Duox2 (NAD(P)H oxidase (H2O2-forming)) in Mus musculus

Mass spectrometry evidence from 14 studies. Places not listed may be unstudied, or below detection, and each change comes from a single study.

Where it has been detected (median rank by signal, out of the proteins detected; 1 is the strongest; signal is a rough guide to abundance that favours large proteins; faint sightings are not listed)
• feces (microbial community with Mus musculus) — no. 120 of 750 (1 study)
• ileum — no. 460 of 6100 (1 study)
• small intestine epithelium — no. 630 of 4900 (1 study)
• intestinal epithelial cells — no. 1100 of 7300 (1 study)
• proximal colon — no. 1200 of 5900 (1 study)
• cecal submucosal edema — no. 810 of 2100 (1 study)
• colonic mucus — no. 730 of 1500 (1 study)
• distal colon — no. 1600 of 6000 (1 study)
• intestinal crypts — no. 1400 of 4100 (1 study)
• colon — no. 2000 of 6100 (2 studies, 1000 to 3000)
• intestine — no. 2700 of 8000 (1 study)
• small intestine — no. 2300 of 5200 (1 study)
• stomach — no. 3000 of 7700 (3 studies, 860 to 4400)
• skeletal muscle — no. 2500 of 4600 (1 study)
• large intestine — no. 4600 of 7300 (1 study)

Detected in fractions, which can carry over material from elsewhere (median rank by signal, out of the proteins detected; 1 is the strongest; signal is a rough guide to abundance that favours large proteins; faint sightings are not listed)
• intestine, integral membranes — no. 380 of 1900 (1 study)

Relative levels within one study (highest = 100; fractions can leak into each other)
• kidney 100, small intestine 78, stomach 35, large intestine 30

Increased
• treated vs untreated [distal colon of mice]: 2.5-fold (n=8)
• wild-type Citrobacter rodentium infection vs uninfected [intestinal epithelial cells isolated from the colon of mice]: 2.8-fold (n=2)
• treated vs untreated [proximal colon of mice]: 2-fold (n=8)